== si:ch211-11k18.4 (Si:ch211-11k18.4), Danio rerio ==

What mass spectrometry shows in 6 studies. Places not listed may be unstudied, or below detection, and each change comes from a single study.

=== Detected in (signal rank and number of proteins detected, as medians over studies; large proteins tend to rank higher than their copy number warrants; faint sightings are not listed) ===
embryo | rank 1700 of 5700 (2 studies, 710 to 2700)
larval trunk | rank 1700 of 5700 (1 study)
larva | rank 2500 of 6000 (1 study)
PAC2 cells | rank 3100 of 6400 (1 study)
liver | rank 3500 of 5200 (1 study)